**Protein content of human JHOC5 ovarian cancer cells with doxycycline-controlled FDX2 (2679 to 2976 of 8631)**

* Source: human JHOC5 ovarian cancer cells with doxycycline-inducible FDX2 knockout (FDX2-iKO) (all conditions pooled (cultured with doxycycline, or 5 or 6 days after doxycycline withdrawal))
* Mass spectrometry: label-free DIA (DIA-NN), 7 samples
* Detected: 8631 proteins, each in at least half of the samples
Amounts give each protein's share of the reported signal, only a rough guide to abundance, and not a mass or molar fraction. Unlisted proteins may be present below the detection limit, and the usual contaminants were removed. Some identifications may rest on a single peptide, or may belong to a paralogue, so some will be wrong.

symbol,protein,share (ppm)
MAP7,Ensconsin,42
BAZ1B,Tyrosine-protein kinase BAZ1B,41
SAMHD1,Deoxynucleoside triphosphate triphosphohydrolase SAMHD1,41
ARL2,ADP-ribosylation factor-like protein 2,41
URB1,Nucleolar pre-ribosomal-associated protein 1,41
RGS3,Regulator of G-protein signaling 3,41
RBM12B,RNA-binding protein 12B,41
HELLS,Lymphoid-specific helicase,41
NDUFB6,NADH dehydrogenase [ubiquinone] 1 beta subcomplex subunit 6,41
LNPK,Endoplasmic reticulum junction formation protein lunapark,41
RAD21,Double-strand-break repair protein rad21 homolog,41
GLG1,Golgi apparatus protein 1,41
DPH5,Diphthine methyl ester synthase,41
FIS1,Mitochondrial fission 1 protein,41
NAA20,N-alpha-acetyltransferase 20,41
FUCA1,Tissue alpha-L-fucosidase,41
KIAA2013,Uncharacterized protein KIAA2013,41
NDUFA5,NADH dehydrogenase [ubiquinone] 1 alpha subcomplex subunit 5,41
RNMT,mRNA cap guanine-N(7) methyltransferase,41
MVD,Diphosphomevalonate decarboxylase,41
NRDE2,Nuclear exosome regulator NRDE2,41
HMGCL,"Hydroxymethylglutaryl-CoA lyase, mitochondrial",41
SRC,Proto-oncogene tyrosine-protein kinase Src,41
IGSF8,Immunoglobulin superfamily member 8,41
TLE1,Transducin-like enhancer protein 1,41
MLF2,Myeloid leukemia factor 2,41
ILKAP,Integrin-linked kinase-associated serine/threonine phosphatase 2C,41
MOCS2,Molybdopterin synthase catalytic subunit,41
TBL1XR1,F-box-like/WD repeat-containing protein TBL1XR1,41
ALG10,"Dol-P-Glc:Glc(2)Man(9)GlcNAc(2)-PP-Dol alpha-1,2-glucosyltransferase",41
PRKAG1,5'-AMP-activated protein kinase subunit gamma-1,41
HPCAL1,Hippocalcin-like protein 1,41
CERS6,Ceramide synthase 6,41
MRPS31,Small ribosomal subunit protein mS31,41
VPS11,Vacuolar protein sorting-associated protein 11 homolog,41
BAD,Bcl2-associated agonist of cell death,41
WDR82,WD repeat-containing protein 82,41
MRPS16,Small ribosomal subunit protein bS16m,41
PTK2,Focal adhesion kinase 1,41
TPD52L1,Tumor protein D53,41
SMTN,Smoothelin,41
WDR75,WD repeat-containing protein 75,41
CTNNBL1,Beta-catenin-like protein 1,41
ATF7,Cyclic AMP-dependent transcription factor ATF-7,41
MSMO1,Methylsterol monooxygenase 1,41
SVIL,Supervillin,41
MAD2L1,Mitotic spindle assembly checkpoint protein MAD2A,41
YRDC,Threonylcarbamoyl-AMP synthase,41
EXOC4,Exocyst complex component 4,41
CAMK2D,Calcium/calmodulin-dependent protein kinase type II subunit delta,41
WDR36,WD repeat-containing protein 36,41
PYM1,Partner of Y14 and mago,41
BIRC6,Dual E2 ubiquitin-conjugating enzyme/E3 ubiquitin-protein ligase BIRC6,40
TSG101,Tumor susceptibility gene 101 protein,40
C11orf68,UPF0696 protein C11orf68,40
EIPR1,EARP and GARP complex-interacting protein 1,40
GDAP1,Ganglioside-induced differentiation-associated protein 1,40
ARHGAP5,Rho GTPase-activating protein 5,40
IRGQ,Immunity-related GTPase family Q protein,40
PPIL4,Peptidyl-prolyl cis-trans isomerase-like 4,40
CYC1,"Cytochrome c1, heme protein, mitochondrial",40
NEMP1,Nuclear envelope integral membrane protein 1,40
PEPD,Xaa-Pro dipeptidase,40
MED1,Mediator of RNA polymerase II transcription subunit 1,40
CNNM4,Metal transporter CNNM4,40
XAB2,Pre-mRNA-splicing factor SYF1,40
CMC2,COX assembly mitochondrial protein 2 homolog,40
ANO10,Anoctamin-10,40
CDK4,Cyclin-dependent kinase 4,40
DPYSL5,Dihydropyrimidinase-related protein 5,40
MBP,Myelin basic protein,40
TAP2,Antigen peptide transporter 2,40
PAFAH1B3,Platelet-activating factor acetylhydrolase IB subunit alpha1,40
ZNF292,Zinc finger protein 292,40
FAM169A,Soluble lamin-associated protein of 75 kDa,40
CARMIL1,F-actin-uncapping protein LRRC16A,40
UBE2D1/UBE2D4,Ubiquitin-conjugating enzyme E2 D1,40
RPS5,Small ribosomal subunit protein uS7,40
ANKRD44,Serine/threonine-protein phosphatase 6 regulatory ankyrin repeat subunit B,40
SCML2,Sex comb on midleg-like protein 2,40
NELFE,Negative elongation factor E,40
ALG3,"Dol-P-Man:Man(5)GlcNAc(2)-PP-Dol alpha-1,3-mannosyltransferase",40
SLC6A6,Sodium- and chloride-dependent taurine transporter,40
LYRM7,Complex III assembly factor LYRM7,40
RFC3,Replication factor C subunit 3,40
TBC1D15,TBC1 domain family member 15,40
PIP5K1A,Phosphatidylinositol 4-phosphate 5-kinase type-1 alpha,40
SNX29,Sorting nexin-29,40
CUL3,Cullin-3,40
LRSAM1,E3 ubiquitin-protein ligase LRSAM1,40
CNOT1,CCR4-NOT transcription complex subunit 1,40
BTF3L4,Transcription factor BTF3 homolog 4,39
UNC45A,Protein unc-45 homolog A,39
SH3GLB2,Endophilin-B2,39
OGFRL1,Opioid growth factor receptor-like protein 1,39
SRPK1,SRSF protein kinase 1,39
FNBP1L,Formin-binding protein 1-like,39
CLIP1,CAP-Gly domain-containing linker protein 1,39
AATF,Protein AATF,39
GSK3A,Glycogen synthase kinase-3 alpha,39
ALOX5AP,Arachidonate 5-lipoxygenase-activating protein,39
UTP6,U3 small nucleolar RNA-associated protein 6 homolog,39
CC2D1B,Coiled-coil and C2 domain-containing protein 1B,39
SETX,Probable helicase senataxin,39
NDUFV1,"NADH dehydrogenase [ubiquinone] flavoprotein 1, mitochondrial",39
PTPN23,Tyrosine-protein phosphatase non-receptor type 23,39
RHOG,Rho-related GTP-binding protein RhoG,39
PLS1,Plastin-1,39
DGKA,Diacylglycerol kinase alpha,39
RETREG2,Reticulophagy regulator 2,39
PPT1,Palmitoyl-protein thioesterase 1,39
MPHOSPH10,U3 small nucleolar ribonucleoprotein protein MPP10,39
CKS1B,Cyclin-dependent kinases regulatory subunit 1,39
UBE2Z,Ubiquitin-conjugating enzyme E2 Z,39
AP3S1,AP-3 complex subunit sigma-1,39
PSMG2,Proteasome assembly chaperone 2,39
INTS6,Integrator complex subunit 6,39
UBE2T,Ubiquitin-conjugating enzyme E2 T,39
ATP6V1C1,V-type proton ATPase subunit C 1,39
USP47,Ubiquitin carboxyl-terminal hydrolase 47,39
LRP10,Low-density lipoprotein receptor-related protein 10,39
TRIP6,Thyroid receptor-interacting protein 6,39
DDAH1,"N(G),N(G)-dimethylarginine dimethylaminohydrolase 1",39
MRPL28,Large ribosomal subunit protein bL28m,39
PACS1,Phosphofurin acidic cluster sorting protein 1,39
ELOVL7,Very long chain fatty acid elongase 7,39
TBC1D17,TBC1 domain family member 17,39
RAD50,DNA repair protein RAD50,39
LRPAP1,Alpha-2-macroglobulin receptor-associated protein,39
NKTR,NK-tumor recognition protein,39
NT5C2,Cytosolic purine 5'-nucleotidase,39
AGRN,Agrin,39
PWP1,Periodic tryptophan protein 1 homolog,39
STRIP1,Striatin-interacting protein 1,39
TYMS,Thymidylate synthase,39
FITM2,Acyl-coenzyme A diphosphatase FITM2,39
ANLN,Anillin,39
MTFP1,Mitochondrial fission process protein 1,39
PC,"Pyruvate carboxylase, mitochondrial",39
TMEM63A,Mechanosensitive cation channel TMEM63A,39
WASHC5,WASH complex subunit 5,38
PREP,Prolyl endopeptidase,38
ILVBL,2-hydroxyacyl-CoA lyase 2,38
CUL5,Cullin-5,38
NOL12,Nucleolar protein 12,38
RTF2,Replication termination factor 2,38
ENDOD1,Endonuclease domain-containing 1 protein,38
SDF4,45 kDa calcium-binding protein,38
ANKRD52,Serine/threonine-protein phosphatase 6 regulatory ankyrin repeat subunit C,38
SMARCD2,SWI/SNF-related matrix-associated actin-dependent regulator of chromatin subfamily D member 2,38
NSUN5,28S rRNA (cytosine-C(5))-methyltransferase,38
SURF2,Surfeit locus protein 2,38
OPHN1,Oligophrenin-1,38
HEXIM1,Protein HEXIM1,38
NUP35,Nucleoporin NUP35,38
TFB1M,"Dimethyladenosine transferase 1, mitochondrial",38
HSPA1L,Heat shock 70 kDa protein 1-like,38
MLKL,Mixed lineage kinase domain-like protein,38
ATP2B1,Plasma membrane calcium-transporting ATPase 1,38
LTN1,E3 ubiquitin-protein ligase listerin,38
MFF,Mitochondrial fission factor,38
RTF1,RNA polymerase-associated protein RTF1 homolog,38
USP48,Ubiquitin carboxyl-terminal hydrolase 48,38
TBC1D22A,TBC1 domain family member 22A,38
ACAD11,Acyl-CoA dehydrogenase family member 11,38
MRPS34,Small ribosomal subunit protein mS34,38
KANSL2,KAT8 regulatory NSL complex subunit 2,38
PKP4,Plakophilin-4,38
RIF1,Telomere-associated protein RIF1,38
CETN2,Centrin-2,38
NDUFA4,Cytochrome c oxidase subunit NDUFA4,38
TRAPPC2L,Trafficking protein particle complex subunit 2-like protein,38
SEH1L,Nucleoporin SEH1,38
PGAP6,Post-GPI attachment to proteins factor 6,38
DCTPP1,dCTP pyrophosphatase 1,38
FOXRED1,FAD-dependent oxidoreductase domain-containing protein 1,38
CRIP2,Cysteine-rich protein 2,38
EMC8,ER membrane protein complex subunit 8,38
YTHDF3,YTH domain-containing family protein 3,38
ADAM9,Disintegrin and metalloproteinase domain-containing protein 9,38
NSUN4,5-cytosine rRNA methyltransferase NSUN4,38
MON2,Protein MON2 homolog,38
DIS3,Exosome complex exonuclease RRP44,38
DHX37,Probable ATP-dependent RNA helicase DHX37,38
DCAF8,DDB1- and CUL4-associated factor 8,38
CMSS1,Protein CMSS1,38
NDUFA6,NADH dehydrogenase [ubiquinone] 1 alpha subcomplex subunit 6,38
VPS4A,Vacuolar protein sorting-associated protein 4A,38
CAMSAP1,Calmodulin-regulated spectrin-associated protein 1,38
COMMD5,COMM domain-containing protein 5,38
STAG2,Cohesin subunit SA-2,38
DHX30,ATP-dependent RNA helicase DHX30,38
FAHD2A,"Oxaloacetate tautomerase FAHD2A, mitochondrial",38
MAGT1,Dolichyl-diphosphooligosaccharide--protein glycosyltransferase subunit MAGT1,38
PSMD10,26S proteasome non-ATPase regulatory subunit 10,37
VPS28,Vacuolar protein sorting-associated protein 28 homolog,37
SPR,Sepiapterin reductase,37
PRAF2,PRA1 family protein 2,37
ARRB1,Beta-arrestin-1,37
INPPL1,"Phosphatidylinositol 3,4,5-trisphosphate 5-phosphatase 2",37
RANBP9,Ran-binding protein 9,37
FRG1,Protein FRG1,37
GGH,Gamma-glutamyl hydrolase,37
GTSF1,Gametocyte-specific factor 1,37
ARID1A,AT-rich interactive domain-containing protein 1A,37
EED,Polycomb protein EED,37
LSM14B,Protein LSM14 homolog B,37
CCDC51,Mitochondrial potassium channel,37
SP100,Nuclear autoantigen Sp-100,37
ARHGEF7,Rho guanine nucleotide exchange factor 7,37
VPS72,Vacuolar protein sorting-associated protein 72 homolog,37
GTF2F2,General transcription factor IIF subunit 2,37
HOXD9,Homeobox protein Hox-D9,37
NADK2,"NAD kinase 2, mitochondrial",37
GLMP,Glycosylated lysosomal membrane protein,37
BCL7A/BCL7C/BCL7B,B-cell CLL/lymphoma 7 protein family member A,37
PIK3C2A,Phosphatidylinositol 4-phosphate 3-kinase C2 domain-containing subunit alpha,37
DDI2,Protein DDI1 homolog 2,37
ACOT6/ACOT1,Acyl-coenzyme A thioesterase 6,37
TMEM192,Transmembrane protein 192,37
FKBP14,Peptidyl-prolyl cis-trans isomerase FKBP14,37
CARM1,Histone-arginine methyltransferase CARM1,37
MAN2A1,Alpha-mannosidase 2,37
GTF2B,Transcription initiation factor IIB,37
DHX38,Pre-mRNA-splicing factor ATP-dependent RNA helicase PRP16,37
COX15,Heme A synthase COX15,37
SPECC1,Cytospin-B,37
ATP2C1,Calcium-transporting ATPase type 2C member 1,37
SRSF11,Serine/arginine-rich splicing factor 11,37
JMJD6,Bifunctional arginine demethylase and lysyl-hydroxylase JMJD6,37
RHBDF2,Inactive rhomboid protein 2,37
DIMT1,Dimethyladenosine transferase,37
DNAAF5,Dynein axonemal assembly factor 5,37
PUM3,Pumilio homolog 3,37
MCRIP1,Mapk-regulated corepressor-interacting protein 1,37
BICD2,Protein bicaudal D homolog 2,37
AKAP1,"A-kinase anchor protein 1, mitochondrial",37
SCAF11,Protein SCAF11,37
TIMM21,Mitochondrial import inner membrane translocase subunit Tim21,37
EDC3,Enhancer of mRNA-decapping protein 3,37
ACAA1,"3-ketoacyl-CoA thiolase, peroxisomal",37
PITPNB,Phosphatidylinositol transfer protein beta isoform,37
TNC,Tenascin,37
XPNPEP3,Xaa-Pro aminopeptidase 3,37
POTEJ/POTEKP,POTE ankyrin domain family member J,37
WLS,Protein wntless homolog,37
SERINC3,Serine incorporator 3,36
CRACD,Capping protein-inhibiting regulator of actin dynamics,36
ERLEC1,Endoplasmic reticulum lectin 1,36
ZC3H14,Zinc finger CCCH domain-containing protein 14,36
KGD4,Alpha-ketoglutarate dehydrogenase component 4,36
MED20,Mediator of RNA polymerase II transcription subunit 20,36
DAG1,Dystroglycan 1,36
RABEP2,Rab GTPase-binding effector protein 2,36
ISOC1,Isochorismatase domain-containing protein 1,36
CYTH1,Cytohesin-1,36
THNSL1,Threonine synthase-like 1,36
TMEM160,Transmembrane protein 160,36
ARFGAP2,ADP-ribosylation factor GTPase-activating protein 2,36
RPRD1A,Regulation of nuclear pre-mRNA domain-containing protein 1A,36
DRG2,Developmentally-regulated GTP-binding protein 2,36
NAA16,"N-alpha-acetyltransferase 16, NatA auxiliary subunit",36
TGFBI,Transforming growth factor-beta-induced protein ig-h3,36
THOP1,Thimet oligopeptidase,36
WTAP,Pre-mRNA-splicing regulator WTAP,36
EXOSC4,Exosome complex component RRP41,36
SDC4,Syndecan-4,36
TSPAN14,Tetraspanin-14,36
PROM1,Prominin-1,36
GNL2,Nucleolar GTP-binding protein 2,36
NOC4L,Nucleolar complex protein 4 homolog,36
SMCHD1,Structural maintenance of chromosomes flexible hinge domain-containing protein 1,36
POLR2C,DNA-directed RNA polymerase II subunit RPB3,36
MFN1,Mitofusin-1,36
WAC,WW domain-containing adapter protein with coiled-coil,36
SSR3,Translocon-associated protein subunit gamma,36
BRCC3,Lys-63-specific deubiquitinase BRCC36,36
RAD51C,DNA repair protein RAD51 homolog 3,36
JUNB,Transcription factor JunB,36
XRN1,5'-3' exoribonuclease 1,36
TDRD3,Tudor domain-containing protein 3,36
PRKACB,cAMP-dependent protein kinase catalytic subunit beta,36
TATDN1,Deoxyribonuclease TATDN1,36
FAS,Tumor necrosis factor receptor superfamily member 6,36
DDX20,Probable ATP-dependent RNA helicase DDX20,36
RAB23,Ras-related protein Rab-23,36
ITPRID2,Protein ITPRID2,36
PRKACA,cAMP-dependent protein kinase catalytic subunit alpha,36
IL13RA1,Interleukin-13 receptor subunit alpha-1,36
DUSP12,Dual specificity protein phosphatase 12,36
TEX10,Testis-expressed protein 10,36
PNPLA6,Patatin-like phospholipase domain-containing protein 6,36
EBAG9,Receptor-binding cancer antigen expressed on SiSo cells,36
SUPT6H,Transcription elongation factor SPT6,36
DBT,"Lipoamide acyltransferase component of branched-chain alpha-keto acid dehydrogenase complex, mitochondrial",36
WRNIP1,ATPase WRNIP1,36
PUM2,Pumilio homolog 2,36
MYO3B,Myosin-IIIb,36